== Envelope glycoprotein H (gH) in Human cytomegalovirus ==

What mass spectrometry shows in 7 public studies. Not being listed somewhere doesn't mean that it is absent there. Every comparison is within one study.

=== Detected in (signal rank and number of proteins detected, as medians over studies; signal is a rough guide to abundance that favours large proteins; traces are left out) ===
HFFF2 cells (Homo sapiens with Human betaherpesvirus 5) | no. 1400 of 6800 (1 study)
HFFF-TERT fibroblasts (Homo sapiens with Human betaherpesvirus 5) | no. 2600 of 7000 (2 studies, 1900 to 3200)
fibroblasts (Homo sapiens with human cytomegalovirus) | no. 2700 of 6600 (1 study)

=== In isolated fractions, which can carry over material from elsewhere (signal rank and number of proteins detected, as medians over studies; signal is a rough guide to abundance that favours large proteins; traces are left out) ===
virions (Human betaherpesvirus 5 with Homo sapiens) | no. 44 of 2300 (2 studies, 34 to 53)
HF-TERT fibroblasts, cell surface (Homo sapiens with human cytomegalovirus) | no. 86 of 1700 (1 study)

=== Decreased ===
HCMV lacking UL148 and UL148D vs wild-type HCMV [cell surface of human HF-TERT fibroblasts infected with HCMV for 72 h]: 1.9x (n=2)